Title: Homo sapiens ACOT13 – Acyl-coenzyme A thioesterase 13 (entries 1 to 296 of 888)

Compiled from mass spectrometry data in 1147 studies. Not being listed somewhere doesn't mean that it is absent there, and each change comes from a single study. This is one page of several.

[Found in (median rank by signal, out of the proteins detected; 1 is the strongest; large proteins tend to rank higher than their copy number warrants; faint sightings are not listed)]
  2-cell embryo  #100 of 6100 (1 study)
  germinal vesicle oocytes  #100 of 6000 (1 study)
  primary hepatocytes  #180 of 4900 (3 studies, 180 to 220)
  blastocyst  #220 of 5800 (1 study)
  iPSC-derived dopaminergic neurons  #340 of 8800 (1 study)
  brainstem  #250 of 4000 (1 study)
  substantia nigra  #300 of 4800 (3 studies, 150 to 840)
  sensorimotor cortex  #270 of 3200 (1 study)
  hepatocytes  #330 of 3500 (7 studies, 120 to 880)
  HCC1937 cells  #350 of 4100 (1 study)
  middle temporal gyrus  #310 of 3200 (1 study)
  right atrial appendage  #360 of 3900 (1 study)
  induced hepatocytes  #440 of 5900 (1 study)
  left atrium  #420 of 5300 (1 study)
  sperm  #340 of 3300 (8 studies, middle half 150 to 600)
  NCI-H23 cells  #460 of 5400 (2 studies, 340 to 580)
  MDA-MB-415 cells  #400 of 4000 (1 study)
  hepatocyte spheroids  #370 of 3200 (3 studies, 370 to 510)
  interventricular septum  #490 of 5400 (1 study)
  lymphoma cell lines  #640 of 9100 (1 study)
  medulla oblongata  #370 of 2900 (1 study)
  left ventricle  #490 of 5000 (5 studies, 430 to 590)
  hepatocyte-like cells  #410 of 3300 (1 study)
  imBMEP-A cells  #430 of 3500 (1 study)
  right ventricle myocardium  #380 of 2600 (1 study)
  right atrium  #530 of 5200 (2 studies, 460 to 600)
  heart  #390 of 2800 (5 studies, 360 to 920)
  Calu-3 cells  #640 of 7400 (2 studies, 530 to 760)
  cardiac organoids  #550 of 5200 (2 studies, 510 to 590)
  cultured adipocytes  #600 of 6000 (1 study)
  teratoma  #460 of 3400 (1 study)
  myocardium  #420 of 2800 (1 study)
  HepaRG cells  #380 of 2200 (3 studies, 310 to 720)
  LGG275 astrocytoma cells  #590 of 5300 (1 study)
  left ventricle myocardium  #420 of 2700 (3 studies, 280 to 520)
  choroid plexus organoids  #670 of 6300 (1 study)
  occipital cortex  #520 of 3800 (1 study)
  microglia  #720 of 7200 (1 study)
  liver  #580 of 4700 (21 studies, middle half 400 to 880)
  iPSC-derived midbrain dopaminergic neurons  #710 of 6800 (2 studies, 380 to 1000)
  temporal lobe  #540 of 3800 (1 study)
  differentiated neurons  #500 of 3200 (1 study)
  liver metastasis  #740 of 7000 (1 study)
  Flp-In T-REx 293 cells  #820 of 8300 (1 study)
  HK-2 cells  #640 of 4600 (2 studies, 260 to 1000)
  jejunal enterocytes  #780 of 6200 (1 study)
  skin organoid epidermis  #830 of 7100 (1 study)
  amygdala  #420 of 1700 (1 study)
  dentate gyrus  #720 of 4900 (1 study)
  ReN-derived astrocytes  #500 of 2300 (1 study)
  bronchoalveolar lavage fluid  #720 of 4600 (1 study)
  lung adenocarcinoma cells  #800 of 5600 (3 studies, 630 to 1800)
  kidney tubulointerstitium  #880 of 6800 (1 study)
  SaOS-2 cells  #790 of 5400 (2 studies, 130 to 1400)
  soleus muscle  #740 of 4700 (2 studies, 490 to 990)
  LP-1 cells  #980 of 8100 (1 study)
  kidney cortex  #750 of 4600 (2 studies, 620 to 880)
  frontal cortex  #660 of 3500 (6 studies, 180 to 1700)
  ChiPS4 cells  #700 of 3900 (1 study)
  OCI cells  #600 of 2900 (1 study)
  motor cortex  #630 of 3000 (1 study)
  heart left ventricle  #630 of 3100 (5 studies, 360 to 1100)
  trophectoderm-like cells  #1100 of 8600 (1 study)
  OMM2.3 cells  #670 of 3300 (1 study)
  NCI-H2030 cells  #880 of 5600 (2 studies, 330 to 1400)
  cerebellum  #730 of 3700 (5 studies, 370 to 2300)
  H441 cells  #1100 of 7600 (3 studies, 990 to 1600)
  DU145 cells  #950 of 6200 (2 studies, 820 to 1100)
  dorsolateral prefrontal cortex  #650 of 2800 (1 study)
  HEK293 Flp-In cells  #1100 of 8400 (1 study)
  mammary xenograft tumor (Homo sapiens with Mus musculus)  #1100 of 8100 (1 study)
  CaOV3 cells  #880 of 5000 (1 study)
  glioblastoma primary cells  #700 of 3200 (1 study)
  differentiated neural progenitor cells  #970 of 5900 (1 study)
  pancreatic cancer cells  #970 of 5900 (2 studies, 960 to 980)
  prefrontal cortex  #900 of 5100 (2 studies, 860 to 940)
  endometrium  #800 of 4000 (1 study)
  cerebellar cortex  #500 of 1500 (1 study)
  Flp-In 293 cells  #1100 of 7700 (1 study)
  BT40 cells  #880 of 4600 (1 study)
  patient-derived glioblastoma cells  #820 of 4100 (1 study)
  hepatic progenitor cells  #760 of 3400 (1 study)
  cerebral cortex  #980 of 5500 (5 studies, 600 to 1300)
  myospheres  #660 of 2500 (1 study)
  gingival epithelial cells  #450 of 1100 (1 study)
  limbal epithelial stem cells  #850 of 4100 (1 study)
  colorectal adenoma  #960 of 5200 (2 studies, 820 to 1100)
  BE(2)-C cells  #1200 of 7400 (1 study)
  Calu-3 cells (Homo sapiens with Severe acute respiratory syndrome coronavirus 2)  #1200 of 7400 (4 studies, 500 to 2400)
  brain  #930 of 4700 (5 studies, 660 to 1300)
  Ramos cells  #1100 of 6600 (3 studies, 1100 to 1500)
  prostate cancer cells  #1200 of 7100 (3 studies, 530 to 2400)
  iPSC-derived astrocytes  #1100 of 6800 (4 studies, 450 to 2300)
  H1299 cells  #1200 of 7300 (3 studies, 840 to 3200)
  iPSC-derived microglia  #950 of 4800 (4 studies, 380 to 2100)
  HEL cells  #1000 of 5500 (1 study)
  prostate cancer organoids  #1200 of 7100 (1 study)
  JHOC-5 cells  #1200 of 6900 (2 studies, 830 to 1500)
  Huh7 cells (Homo sapiens with Dengue virus)  #600 of 1800 (1 study)
  semen  #600 of 1800 (1 study)
  subcutaneous adipose tissue  #890 of 3900 (3 studies, 740 to 1400)
  Caco-2 cells  #990 of 4900 (6 studies, 400 to 1800)
  coronary artery endothelial cells  #980 of 4700 (3 studies, 880 to 1200)
  K562 cells  #1100 of 6000 (22 studies, middle half 880 to 1600)
  OPM-2 cells  #1300 of 8100 (1 study)
  CHLA-266 cells  #740 of 2700 (1 study)
  olfactory bulb  #780 of 3000 (2 studies, 380 to 1200)
  OVCAR-3 cells  #1300 of 8700 (2 studies, 900 to 1800)
  skeletal muscle  #660 of 2100 (16 studies, middle half 610 to 860)
  jejunal mucosa  #1200 of 6400 (1 study)
  kidney  #720 of 2500 (9 studies, middle half 470 to 870)
  colon goblet cells  #1200 of 6800 (1 study)
  neural stem cells  #1300 of 8400 (2 studies, 1300 to 1400)
  MKN45 cells  #730 of 2400 (1 study)
  CD4+ T cells  #1300 of 7700 (3 studies, 1200 to 4200)
  prostate tumor orthograft (Homo sapiens with Mus musculus)  #800 of 3000 (1 study)
  macrophages  #920 of 3900 (1 study)
  liver microtissues  #540 of 1300 (1 study)
  olfactory mucosa  #870 of 3300 (1 study)
  NCI-H660 cells  #1500 of 9500 (1 study)
  PANC-1 and stellate cell co-culture  #710 of 2200 (1 study)
  induced pluripotent stem cells  #1300 of 7300 (18 studies, middle half 1000 to 2000)
  pancreatic duct-like organoids  #1100 of 5200 (2 studies, 860 to 1300)
  LPS141 cells  #1200 of 6600 (1 study)
  A2780 cells  #1200 of 6100 (4 studies, 1100 to 1600)
  parietal cortex  #930 of 3700 (1 study)
  MV4-11 cells  #1200 of 6300 (6 studies, 500 to 3100)
  OMM2.5 cells  #890 of 3400 (1 study)
  amniotic fluid cells  #800 of 2700 (1 study)
  MOLM-13 cells  #1300 of 7600 (2 studies, 530 to 2200)
  mobilized peripheral blood CD34+ cells  #1400 of 8300 (1 study)
  C3A cells  #910 of 3400 (1 study)
  Huh7 cells  #1300 of 7000 (12 studies, middle half 1100 to 1600)
  HSC-6 cells  #890 of 3200 (1 study)
  AGS cells  #1100 of 5300 (3 studies, 810 to 1600)
  leukemic stem/progenitor cells  #1400 of 7800 (1 study)
  MD55A3 cells  #1400 of 7700 (1 study)
  white matter  #880 of 3100 (4 studies, 660 to 1200)
  chronic lymphocytic leukemia cells  #970 of 3800 (3 studies, 590 to 1100)
  induced neurons  #1200 of 5900 (5 studies, 790 to 4300)
  nasal epithelium ALI culture (Homo sapiens with Severe acute respiratory syndrome coronavirus 2)  #1000 of 4300 (1 study)
  AMO-1 cells  #1000 of 3900 (2 studies, 710 to 1300)
  nasal epithelium ALI culture  #1000 of 4300 (1 study)
  iPSC-derived cardioids  #1100 of 4600 (1 study)
  oocytes  #700 of 1900 (1 study)
  Huh7 cells (Homo sapiens with Poliovirus)  #680 of 1800 (1 study)
  monocyte-derived macrophages  #1100 of 5000 (8 studies, middle half 940 to 1800)
  iPSC-derived cardiomyocytes  #1200 of 6000 (7 studies, 280 to 2200)
  Jurkat cells  #1300 of 6200 (17 studies, middle half 910 to 1700)
  occipital artery  #1000 of 4200 (1 study)
  rectal cancer  #1000 of 4000 (1 study)
  myotubes  #980 of 3700 (2 studies, 740 to 1200)
  H4 neuroglioma cells  #960 of 3500 (1 study)
  cultured cancer cells  #1500 of 8300 (1 study)
  Purkinje cells  #970 of 3400 (1 study)
  skin-derived mast cells  #1100 of 4100 (1 study)
  jejunal enteroids  #1400 of 6700 (1 study)
  MCF10A cells  #1300 of 6300 (7 studies, 700 to 2700)
  bone marrow plasma cells  #1200 of 4900 (2 studies, 200 to 2200)
  low-grade serous ovarian carcinoma cell lines  #1200 of 5500 (1 study)
  Huh7 xenograft tumor (Homo sapiens with Mus musculus)  #1100 of 4400 (1 study)
  intestinal organoid monolayers (Homo sapiens with microbial community)  #1300 of 6300 (1 study)
  CuFi-5 cells  #1000 of 3700 (1 study)
  AML cells  #1300 of 5800 (4 studies, 520 to 3400)
  OV81.2 cells  #1500 of 7200 (1 study)
  high-grade glioma  #1000 of 3500 (2 studies, 470 to 1600)
  meninges  #850 of 2400 (1 study)
  LNCaP cells  #1200 of 5000 (8 studies, middle half 960 to 1700)
  iPSC-derived endothelial cells  #1400 of 6700 (1 study)
  SCC-25 cells  #1000 of 3300 (1 study)
  proximal tubular epithelial cells  #1400 of 6400 (1 study)
  cerebral organoids  #1300 of 5400 (9 studies, middle half 1100 to 1300)
  adrenal gland  #1400 of 6300 (3 studies, 1200 to 1500)
  hippocampus  #1100 of 4100 (4 studies, 670 to 1600)
  meningioma  #830 of 2100 (1 study)
  mammary epithelial and breast cancer cell lines  #1200 of 4300 (1 study)
  skin tumor  #1400 of 6500 (1 study)
  mature monocyte-derived dendritic cells (Homo sapiens with human herpesvirus 2)  #1100 of 3800 (1 study)
  T-ALL cells  #1600 of 7500 (1 study)
  embryonic stem cells  #1500 of 7100 (6 studies, 370 to 3900)
  RCC4 cells  #1400 of 6300 (1 study)
  intrahepatic cholangiocarcinoma cell lines  #930 of 2700 (1 study)
  melanoma  #1600 of 7300 (3 studies, 1200 to 3700)
  H1944 cells  #940 of 2700 (1 study)
  EA.hy926 cells  #1600 of 7900 (2 studies, 1200 to 2000)
  PC-3 cells  #1500 of 6600 (8 studies, middle half 1200 to 1700)
  AML blasts  #1400 of 5800 (2 studies, 670 to 2100)
  Caki-2 cells  #840 of 2100 (2 studies, 360 to 1300)
  IMR-90 cells  #1600 of 7500 (1 study)
  neural progenitor cells  #1600 of 7300 (3 studies, 680 to 1900)
  HepG2 cells  #1500 of 6700 (17 studies, middle half 1400 to 2000)
  epidermis of skin equivalent  #1100 of 3700 (1 study)
  MM.1S cells  #1400 of 5600 (8 studies, middle half 1000 to 2000)
  iPSC-derived macrophages  #1200 of 4500 (4 studies, 350 to 1500)
  hematopoietic stem cells  #1100 of 3500 (1 study)
  adrenal medulla  #920 of 2400 (1 study)
  iPSC-derived midbrain progenitor cells  #1500 of 6700 (1 study)
  MNT-1 cells  #1400 of 5800 (2 studies, 840 to 2000)
  stem cell-derived cardiomyocyte aggregates  #1200 of 4000 (1 study)
  NUGC-4 cells  #910 of 2300 (1 study)
  HEK293 cells  #1500 of 6100 (43 studies, middle half 1200 to 2100)
  tumor-associated macrophages  #1300 of 4700 (2 studies)
  A549 cells  #1500 of 6300 (26 studies, middle half 1100 to 2300)
  pancreas  #1300 of 4500 (5 studies, 1000 to 1500)
  thoracic aorta  #1600 of 6800 (1 study)
  RD cells  #1700 of 7700 (2 studies, 970 to 2400)
  circulating osteoprogenitor cells  #1000 of 2900 (1 study)
  IGROV1 cells  #1400 of 5200 (1 study)
  left atrial appendage  #900 of 2200 (1 study)
  hepatic stellate cells  #1500 of 6400 (1 study)
  N/TERT-1 keratinocytes  #1600 of 6900 (1 study)
  OV231 cells  #1600 of 7200 (1 study)
  H460 cells  #1300 of 4800 (2 studies, 1300 to 1400)
  SUP-T1 cells  #1000 of 2700 (2 studies, 700 to 1300)
  skeletal muscle fibers  #930 of 2300 (6 studies, 500 to 1500)
  BLM cells  #1700 of 7700 (1 study)
  perirhinal cortex  #1400 of 4900 (1 study)
  bone marrow  #1200 of 3800 (2 studies, 910 to 1500)
  adipocytes  #1200 of 3700 (2 studies, 1100 to 1300)
  Caco-2 cells (Homo sapiens with Severe acute respiratory syndrome coronavirus 2)  #1400 of 5100 (4 studies, 1300 to 2400)
  iPSC-derived neurons  #1600 of 6800 (6 studies, 820 to 3000)
  iPSC-derived cardiac cells  #1600 of 6800 (1 study)
  OVSAHO cells  #1400 of 5000 (1 study)
  pericytes  #1600 of 6500 (1 study)
  iPSC-derived cardiomyocyte differentiation culture  #1300 of 4400 (1 study)
  skeletal muscle myotubes  #1200 of 3400 (2 studies, 870 to 1500)
  LNCaP AI cells  #1600 of 6700 (1 study)
  articular chondrocytes  #1700 of 7200 (1 study)
  Huh-7 Lunet cells  #1000 of 2700 (1 study)
  liver spheroids  #1200 of 3700 (2 studies, 840 to 1600)
  SK-MEL-147 cells  #1800 of 8000 (1 study)
  colon  #1300 of 4300 (6 studies, 1100 to 1700)
  kidney tubules  #1400 of 5000 (1 study)
  skin mast cells  #1100 of 2900 (1 study)
  monocyte-derived mature dendritic cells (Homo sapiens with Human alphaherpesvirus 2)  #1300 of 3900 (1 study)
  SK-HEP-1 cells  #1200 of 3600 (1 study)
  pluripotent stem cells  #1600 of 5600 (1 study)
  neurons  #1600 of 5800 (1 study)
  brown adipocytes  #1200 of 3100 (1 study)
  DKFZ-BT40 cells  #1600 of 5600 (1 study)
  intracellular in epithelial cells (Pseudomonas aeruginosa with Homo sapiens)  #1400 of 4200 (1 study)
  medulloblastoma tumor  #1900 of 8300 (1 study)
  SK-N-BE(2) cells  #1700 of 6600 (2 studies, 890 to 2500)
  Panc-1 cells  #1700 of 6600 (5 studies, 750 to 1800)
  LS180 cells  #2200 of 11000 (1 study)
  ovarian tumor  #1800 of 7300 (3 studies, 1100 to 2200)
  T47D cells  #1400 of 4300 (8 studies, middle half 1100 to 2100)
  iPSC-derived podocytes  #1200 of 3400 (1 study)
  Huh7 cells (Homo sapiens with Zika virus)  #900 of 1800 (1 study)
  SW480 cells  #1800 of 7200 (6 studies, 810 to 3500)
  blood outgrowth endothelial cells  #2000 of 8300 (1 study)
  NCI-H292 cells  #1700 of 6000 (1 study)
  neuroepithelial stem cells  #1200 of 3200 (1 study)
  medulloblastoma  #1900 of 7700 (2 studies)
  HAP1 cells  #1800 of 7100 (11 studies, middle half 1600 to 2800)
  LS174T cells  #1300 of 3500 (1 study)
  MEG-01 cells  #1900 of 7300 (2 studies, 1500 to 2200)
  olfactory neuroepithelial cells  #1200 of 2900 (1 study)
  liver sinusoidal endothelial cells  #1800 of 6800 (1 study)
  Huh7 cells (Homo sapiens with Severe acute respiratory syndrome coronavirus 2)  #1700 of 5900 (2 studies, 1600 to 1800)
  Huh7 cells (Homo sapiens with SARS coronavirus)  #1800 of 6500 (1 study)
  monocyte-derived mature dendritic cells (Homo sapiens with Human alphaherpesvirus 1)  #1400 of 3900 (1 study)
  epidermal keratinocytes  #1300 of 3400 (2 studies, 580 to 2000)
  SUM159PT cells  #1600 of 5600 (6 studies, 940 to 2500)
  MKN cells  #1000 of 2200 (1 study)
  CD34+ hematopoietic stem/progenitor cells  #1800 of 7000 (1 study)
  CD8+ CAR-T cells  #1800 of 6400 (1 study)
  monocyte-derived mature dendritic cells  #1400 of 3900 (1 study)
  VL-17A cells  #1700 of 6100 (1 study)
  craniopharyngioma  #1600 of 5300 (1 study)
  temporal cortex  #1600 of 4800 (2 studies, 1400 to 1700)
  oral squamous cell carcinoma tissue  #920 of 1700 (1 study)
  peripheral blood mononuclear cells  #1700 of 6100 (4 studies, 830 to 2500)
  bile duct  #1500 of 4600 (1 study)
  breast  #1700 of 5900 (3 studies, 1300 to 2400)
  CD8+ T cell clones  #1200 of 2800 (1 study)
  HT-29 cells  #1900 of 7100 (6 studies, 1200 to 3300)
  293T cells  #2000 of 7600 (1 study)
  stem cell-derived cerebral organoids  #1700 of 5600 (1 study)
  RPMI-8226 cells  #1800 of 6200 (2 studies, 990 to 2600)
  QBI-293 cells  #1900 of 7000 (1 study)
  SK-MEL-28 cells  #1900 of 7000 (2 studies, 1600 to 2100)
  astrocytes (Homo sapiens with Human immunodeficiency virus 1 with Severe acute respiratory syndrome coronavirus 2)  #1700 of 5600 (1 study)
  double-positive cells  #1700 of 5800 (1 study)
  VCaP cells  #1800 of 6300 (2 studies, 900 to 2700)
  T cells  #1400 of 3900 (6 studies, 600 to 2400)
  Merkel cell carcinoma xenograft tumor (Homo sapiens with Mus musculus)  #2400 of 11000 (1 study)
  CD4+ CAR-T cells  #1600 of 5100 (1 study)
  liver endothelial cells  #2100 of 8400 (1 study)
  22Rv1 cells  #1600 of 5100 (6 studies, 1300 to 4600)
  entorhinal cortex  #1600 of 4800 (1 study)
  NCI-H1975 cells  #1700 of 5500 (2 studies, 1400 to 2000)
  293T cells (Homo sapiens with Severe acute respiratory syndrome coronavirus 2)  #2000 of 7600 (1 study)
  BT-474 cells  #1800 of 5800 (4 studies, 760 to 2500)
  H4 cells  #1700 of 5100 (1 study)
  astrocytes  #1600 of 4800 (2 studies)